Title: Sus scrofa LOC100512795 (alcohol dehydrogenase) [A0A287A703]

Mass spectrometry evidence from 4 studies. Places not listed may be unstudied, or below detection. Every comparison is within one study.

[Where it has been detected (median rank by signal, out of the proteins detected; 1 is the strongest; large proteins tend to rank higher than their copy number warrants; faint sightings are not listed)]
  liver — rank 41 of 5600 (1 study)
  kidney — rank 74 of 3300 (1 study)

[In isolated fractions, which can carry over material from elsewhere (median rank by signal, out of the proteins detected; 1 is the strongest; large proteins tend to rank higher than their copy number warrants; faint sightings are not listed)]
  liver, microsomes — rank 8 of 1600 (1 study)

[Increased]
  240 days vs 60 days of age, in backfat of Ningxiang barrow pigs: 2.3x (n=3)